# Acylphosphatase-1 (acyp1), Xenopus laevis

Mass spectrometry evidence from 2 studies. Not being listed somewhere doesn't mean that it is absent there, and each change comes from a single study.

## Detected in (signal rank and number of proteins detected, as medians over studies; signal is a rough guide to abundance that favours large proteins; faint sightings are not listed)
oocytes; no. 3500 of 5100 (1 study)

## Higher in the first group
dexamethasone (24 h) vs not induced — Xenopus laevis A6-MCI kidney epithelial cells (inducible Multicilin) — 1.8-fold (n=3)
dexamethasone (48 h) vs not induced — Xenopus laevis A6-MCI kidney epithelial cells (inducible Multicilin) — 3.8-fold (n=3)
dexamethasone (72 h) vs not induced — Xenopus laevis A6-MCI kidney epithelial cells (inducible Multicilin) — 5-fold (n=3)